## Protein abundance in human MDA-MB-231 breast cancer cells after 4 h of DMSO vehicle [1-495 of 2479]

MDA-MB-231 is a triple-negative human breast cancer cell line with a mesenchymal-like phenotype. These cells received DMSO alone for 4 hours as the vehicle control in a study of HSND80, a ponatinib-derived inhibitor of MNK and p70S6K kinases, and the whole-cell proteome was measured by label-free mass spectrometry.

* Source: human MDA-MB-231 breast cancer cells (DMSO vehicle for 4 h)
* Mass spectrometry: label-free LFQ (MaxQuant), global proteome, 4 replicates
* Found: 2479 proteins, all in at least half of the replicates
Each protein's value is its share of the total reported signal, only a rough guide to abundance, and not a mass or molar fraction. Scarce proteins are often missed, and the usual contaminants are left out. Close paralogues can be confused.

1. ACTB: 2.6%
2. H3C1: 2.3%
3. H2BC17/H2BC21/H2BC3: 1.9%
4. EEF1A1/EEF1A1P5: 1.5%
5. VIM: 1.5%
6. H1-4/H1-3: 1.4%
7. PKM: 1.4%
8. H2AC18: 1.1%
9. TUBB4B: 0.91%
10. YWHAZ: 0.87%
11. H1-2: 0.76%
12. TMSB10: 0.75%
13. GAPDH: 0.75%
14. ENO1: 0.73%
15. TPM3: 0.7%
16. TUBA1B: 0.68%
17. HNRNPA1/HNRNPA1L3: 0.68%
18. ANXA2/ANXA2P2: 0.62%
19. CFL1: 0.62%
20. NPM1: 0.6%
21. PPIA: 0.58%
22. TUBB: 0.55%
23. RPS11: 0.54%
24. HSP90AB1: 0.45%
25. MT2A: 0.44%
26. HSPA8: 0.43%
27. HNRNPA2B1: 0.42%
28. MYH9: 0.4%
29. STMN1: 0.4%
30. TPI1: 0.39%
31. EIF4A1: 0.38%
32. SOD1: 0.37%
33. TAGLN2: 0.35%
34. HMGB1: 0.35%
35. ANXA5: 0.32%
36. LDHA: 0.31%
37. ALDOA: 0.31%
38. LGALS1: 0.31%
39. ACTG1: 0.31%
40. FLNA: 0.31%
41. EEF1B2: 0.3%
42. RPL7: 0.3%
43. RPS19: 0.3%
44. RPL13: 0.29%
45. YWHAE: 0.29%
46. RPS13: 0.29%
47. TMSB4X: 0.28%
48. LDHB: 0.28%
49. RPL3: 0.27%
50. LMNA: 0.27%
51. MIF: 0.27%
52. TGM2: 0.27%
53. PFN1: 0.27%
54. RPS17: 0.26%
55. RPSA/RPSA2: 0.25%
56. PGK1: 0.25%
57. RPS20: 0.25%
58. RPS4X: 0.25%
59. RPS6: 0.25%
60. MYL6: 0.24%
61. PLEC: 0.24%
62. NUP205: 0.24%, found in 2 of 4
63. HNRNPU: 0.24%
64. H2BC9/H2BC18/H2BC14/…: 0.24%
65. RAN: 0.24%
66. CLIC1: 0.23%
67. EEF1D: 0.23%
68. PLP2: 0.23%
69. TUBB8: 0.23%
70. HSPD1: 0.23%
71. HSP90AA1: 0.22%
72. PGAM1: 0.22%
73. CBFB: 0.22%
74. KRT18: 0.21%
75. ACTN4: 0.21%
76. RPL12: 0.21%
77. RPS8: 0.21%
78. RPL21: 0.21%
79. RPS12: 0.21%
80. RPLP1: 0.21%
81. H4C1: 0.21%
82. RPL8: 0.2%
83. RPL10: 0.2%
84. ATP5F1B: 0.2%
85. H2AC6: 0.2%
86. NAP1L1: 0.2%
87. MSN: 0.2%
88. SLC25A5: 0.19%
89. RPLP0: 0.19%
90. ANXA1: 0.19%
91. SH3BGRL3: 0.19%
92. EEF2: 0.19%
93. CCT5: 0.19%
94. PSMA1: 0.19%
95. HINT1: 0.19%
96. RPL26: 0.18%
97. RPL29: 0.18%
98. UBE2V1: 0.18%
99. PSMD2: 0.18%
100. PRDX1: 0.18%
101. VCP: 0.18%
102. RPL6: 0.18%
103. RPS2: 0.18%
104. YWHAQ: 0.17%
105. RPS7: 0.17%
106. ERH: 0.17%
107. RPL18A: 0.16%
108. RPL18: 0.16%
109. RPS23: 0.16%
110. RPL36: 0.16%
111. DDX21: 0.16%
112. NME2: 0.16%
113. HMGA1: 0.16%
114. IMPDH2: 0.16%
115. RPL32: 0.16%
116. CCT3: 0.16%
117. RPL35: 0.16%
118. SLC25A3: 0.15%
119. PRKCSH: 0.15%
120. TKT: 0.15%
121. TPM4: 0.15%
122. RPS16: 0.15%
123. RPL11: 0.15%
124. TPT1: 0.15%
125. H2AZ2/H2AZ1: 0.15%
126. RPL9: 0.15%
127. RPL19: 0.15%
128. CLTC: 0.15%
129. EIF1: 0.15%
130. KRT7: 0.15%
131. RPL4: 0.15%
132. TUBA1C: 0.15%
133. RPL23A: 0.15%
134. RPS18: 0.14%
135. AHNAK: 0.14%
136. RPS3A: 0.14%
137. RBM3: 0.14%
138. RPS28: 0.14%
139. ATP1A1: 0.14%
140. TPM2: 0.14%
141. HNRNPK: 0.14%
142. CTSD: 0.14%
143. PDIA3: 0.14%
144. PTMA: 0.14%
145. FLNB: 0.14%
146. EIF4H: 0.13%
147. CAP1: 0.13%
148. RPL31: 0.13%
149. MDH2: 0.13%
150. ARHGDIA: 0.13%
151. RPL23: 0.13%
152. EEF1G: 0.13%
153. RPS14: 0.13%
154. ILF3: 0.13%
155. YWHAB: 0.13%
156. CANX: 0.13%
157. YWHAG: 0.13%
158. HSP90B1: 0.13%
159. RPL5: 0.13%
160. HSPA9: 0.13%
161. STIP1: 0.13%
162. EIF5A/EIF5AL1: 0.13%
163. WDR1: 0.13%
164. HSPE1: 0.12%
165. RPL15: 0.12%
166. EZR: 0.12%
167. TXN: 0.12%
168. GDI2: 0.12%
169. RPL27A: 0.12%
170. RPL30: 0.12%
171. PA2G4: 0.12%
172. SUMO2: 0.12%
173. RPLP2: 0.12%
174. TALDO1: 0.12%
175. MTHFD1: 0.12%
176. PLIN3: 0.12%
177. RPS21: 0.12%
178. SFN: 0.12%
179. CCT2: 0.12%
180. FASN: 0.12%
181. ACTN1: 0.12%
182. RPS26/RPS26P11: 0.12%
183. KRT8: 0.12%
184. CCT6A: 0.11%
185. CCT8: 0.11%
186. SFPQ: 0.11%
187. PTGES3: 0.11%
188. PFKP: 0.11%
189. NCL: 0.11%
190. TUBB6: 0.11%
191. H2AX: 0.11%
192. CALR: 0.11%
193. CCT7: 0.11%
194. PSMA5: 0.11%
195. H2AC11/H2AC12: 0.11%, found in 3 of 4
196. KPNB1: 0.11%
197. RPL22: 0.11%
198. TUFM: 0.11%
199. HSPA5: 0.1%
200. RACK1: 0.1%
201. LASP1: 0.1%
202. XRCC6: 0.1%
203. BTF3: 0.1%
204. NONO: 0.1%
205. U2AF1: 0.1%
206. FABP5: 0.1%
207. G3BP1: 0.099%
208. CAVIN1: 0.099%
209. HSPA4: 0.099%
210. MAP4: 0.098%
211. RPL7A: 0.098%
212. NUDC: 0.098%
213. FUS: 0.098%
214. HNRNPA3: 0.098%
215. PAICS: 0.098%
216. SERPINH1: 0.098%
217. RPL14: 0.097%
218. SSRP1: 0.097%
219. RPL17: 0.096%
220. PCBP2: 0.096%
221. SNU13: 0.096%
222. RPS27A: 0.096%
223. CAV1: 0.096%
224. HNRNPM: 0.095%
225. RPL27: 0.095%
226. SRSF1: 0.095%
227. ITGB1: 0.094%
228. ATP5F1A: 0.094%
229. ARPC3: 0.094%
230. IQGAP1: 0.093%
231. PDIA4: 0.092%
232. HSPA1B/HSPA1A: 0.09%
233. YWHAH: 0.089%
234. EIF4A3: 0.089%
235. DDX5: 0.089%
236. HMGB2: 0.089%
237. PCNA: 0.088%
238. HSPB1: 0.088%
239. HNRNPH1: 0.087%
240. TBCA: 0.087%
241. HNRNPD: 0.087%
242. RRBP1: 0.087%
243. HNRNPL: 0.087%
244. GANAB: 0.087%
245. ANXA6: 0.087%
246. SPANXB1: 0.087%
247. XRCC5: 0.086%
248. PPP2CA: 0.086%
249. CAPG: 0.086%
250. ALYREF: 0.085%
251. YBX1: 0.085%
252. PHB1: 0.085%
253. VARS1: 0.084%
254. RPL35A: 0.084%
255. SERBP1: 0.084%
256. PRDX6: 0.083%
257. PCBP1: 0.083%
258. DDX39B: 0.083%
259. RPL38: 0.083%
260. GARS1: 0.083%
261. BANF1: 0.083%
262. VCL: 0.082%
263. STXBP2: 0.082%
264. PSMA7: 0.082%
265. FKBP1A: 0.081%
266. SEC13: 0.08%
267. DDX3X: 0.08%
268. HNRNPC: 0.079%
269. EIF6: 0.079%
270. HYOU1: 0.079%
271. ANP32B: 0.079%
272. DUT: 0.079%
273. SSBP1: 0.077%
274. RPL34: 0.077%
275. RANBP1: 0.076%
276. CORO1C: 0.076%
277. HNRNPR: 0.076%
278. CD59: 0.076%
279. RPL10A: 0.075%
280. SNRPE: 0.075%
281. LMNB1: 0.075%
282. ERP29: 0.074%
283. CD44: 0.074%
284. TLN1: 0.074%
285. TXNDC5: 0.073%
286. SRSF5: 0.073%
287. CDC42: 0.073%
288. RPL13A: 0.073%
289. PAFAH1B2: 0.072%
290. ILF2: 0.071%
291. RPL36AL/RPL36A: 0.071%
292. CS: 0.071%
293. P4HB: 0.07%
294. ARF1: 0.07%
295. PPA1: 0.07%
296. S100A6: 0.07%
297. SYNCRIP: 0.07%
298. PEBP1: 0.069%
299. PLS3: 0.068%
300. RPL24: 0.068%
301. PTBP1: 0.068%
302. DPYSL2: 0.068%
303. GSPT1: 0.068%
304. ARCN1: 0.068%
305. CLIC4: 0.067%
306. PRRC2C: 0.067%
307. NACA: 0.067%
308. GSTP1: 0.067%
309. RNH1: 0.066%
310. EIF3A: 0.066%
311. PRDX5: 0.066%
312. GPI: 0.066%
313. FH: 0.065%
314. TRIM28: 0.064%
315. LGALS3: 0.064%
316. CNN3: 0.064%
317. CBX3: 0.064%
318. BTF3L4: 0.064%
319. AHCY: 0.064%
320. PPIB: 0.064%
321. ACLY: 0.063%
322. STRAP: 0.063%
323. PRDX3: 0.063%
324. ACTR3: 0.063%
325. PHB2: 0.063%
326. SHMT2: 0.062%
327. VDAC1: 0.062%
328. VDAC2: 0.062%
329. ACAT2: 0.062%
330. HNRNPDL: 0.061%
331. NANS: 0.061%
332. LRRC59: 0.061%
333. H2AC21: 0.061%
334. CACYBP: 0.061%
335. RBM8A: 0.061%
336. PABPC1: 0.061%
337. RPS9: 0.061%
338. DEK: 0.061%
339. CIRBP: 0.06%
340. FLNC: 0.06%
341. RBMX: 0.06%
342. SRP14: 0.06%
343. RPL37A: 0.059%
344. CUTA: 0.059%
345. G3BP2: 0.059%
346. CAPZB: 0.059%
347. EIF3D: 0.059%
348. CAPN2: 0.059%
349. HSPH1: 0.058%
350. RPL28: 0.058%
351. RPS27: 0.058%
352. SNRPB/SNRPN: 0.058%
353. RPS25: 0.057%
354. ACAT1: 0.057%
355. TARS1: 0.057%
356. SUB1: 0.057%
357. CAPZA1: 0.057%
358. MYOF: 0.057%
359. HNRNPAB: 0.056%
360. KHSRP: 0.056%
361. GDI1: 0.056%
362. NUDT21: 0.056%
363. RPS3: 0.056%
364. ARHGDIB: 0.056%
365. GNB1: 0.056%
366. MATR3: 0.055%
367. TUBB3: 0.055%
368. PAFAH1B3: 0.055%
369. TFRC: 0.055%
370. SEPTIN2: 0.055%
371. DSTN: 0.055%
372. HNRNPH3: 0.055%
373. TMPO: 0.054%
374. SND1: 0.054%
375. JPT1: 0.054%
376. PSMD6: 0.054%
377. FAU: 0.054%
378. ANXA3: 0.054%
379. H1-0: 0.054%
380. RPS5: 0.054%
381. RPS15A: 0.054%
382. KHDRBS1: 0.053%
383. PCMT1: 0.053%
384. RHOA: 0.053%
385. EHD1: 0.053%
386. SLC2A1: 0.053%
387. SPTBN1: 0.053%
388. RALY: 0.052%
389. DHX9: 0.052%
390. LAP3: 0.052%
391. NAA50: 0.052%
392. RAB11B/RAB11A: 0.052%
393. SNRPD2: 0.051%
394. TCP1: 0.051%
395. SRSF3: 0.051%
396. F3: 0.051%
397. PSMA3: 0.051%
398. HNRNPF: 0.051%
399. PPP1CA: 0.051%
400. PSMB6: 0.051%
401. SQSTM1: 0.05%
402. CORO1B: 0.05%
403. YARS1: 0.05%
404. CDC37: 0.05%
405. PPP2R1A: 0.049%
406. H2BC11: 0.049%, found in 2 of 4
407. VAT1: 0.049%
408. EIF4A2: 0.049%
409. TECR: 0.049%
410. ATP2A2: 0.049%
411. FDPS: 0.048%
412. SCRN1: 0.048%
413. H3C15: 0.048%, found in 2 of 4
414. GLUD1/GLUD2: 0.047%
415. TXLNA: 0.047%
416. ARF6: 0.047%
417. MDH1: 0.047%
418. ATIC: 0.047%
419. ANP32A: 0.047%
420. PRDX2: 0.046%
421. MACROH2A1: 0.046%
422. RPS10: 0.046%
423. SF3B2: 0.046%
424. SUGT1: 0.046%
425. PXN: 0.046%
426. OGDH: 0.045%
427. PARP1: 0.045%
428. PNP: 0.045%
429. CALU: 0.045%
430. HNRNPA0: 0.045%
431. MARCKS: 0.045%
432. MT1E: 0.045%
433. EIF4E: 0.045%
434. S100A10: 0.045%
435. EIF4B: 0.044%
436. ST13/ST13P5/ST13P4: 0.044%
437. GMPS: 0.044%
438. SNRPC: 0.044%
439. CDV3: 0.044%
440. NAMPT: 0.044%
441. PSMA4: 0.044%
442. SRSF2: 0.044%
443. SEC22B: 0.044%
444. CCT4: 0.043%
445. CTTN: 0.043%
446. PSMB1: 0.043%
447. SRSF7: 0.043%
448. BRIX1: 0.043%
449. UBA1: 0.042%
450. RPL39P5/RPL39: 0.042%
451. PRPF19: 0.042%
452. NHERF2: 0.042%
453. COX17: 0.042%
454. KRT19: 0.042%
455. EIF3H: 0.042%
456. HLA-A: 0.042%
457. PODXL: 0.042%
458. RPS15: 0.042%
459. SEPTIN7: 0.042%
460. COX5B: 0.042%
461. BASP1: 0.042%
462. AK2: 0.042%
463. UBE2C: 0.042%, found in 3 of 4
464. EIF3I: 0.042%
465. G6PD: 0.042%
466. DYNC1H1: 0.042%
467. RCC1: 0.042%
468. UBE2N: 0.042%
469. GSTO1: 0.041%
470. NAP1L4: 0.041%
471. EIF2S3/EIF2S3B: 0.041%
472. SARNP: 0.041%
473. SRPRB: 0.041%
474. RBBP7: 0.041%
475. PDCD6IP: 0.041%
476. MYO1C: 0.04%
477. PSMC3: 0.04%
478. PDIA6: 0.04%
479. ACTR2: 0.04%
480. APEX1: 0.04%
481. SEPTIN11: 0.04%
482. ARPC1B: 0.04%
483. ADH5: 0.04%
484. HP1BP3: 0.04%
485. AARS1: 0.04%
486. HADH: 0.04%
487. COPB1: 0.039%
488. CAVIN3: 0.039%
489. SLC25A6: 0.039%
490. GLO1: 0.039%
491. TPD52L2: 0.039%
492. QARS1: 0.039%
493. MAPRE1: 0.039%
494. ATP5PO: 0.039%
495. RCC2: 0.039%

Cytoskeletal proteins (actin, vimentin, tubulins, cofilin), core histones, glycolytic enzymes and translation factors lead the list, as expected for a proliferating cultured line. High vimentin fits the mesenchymal character of this line.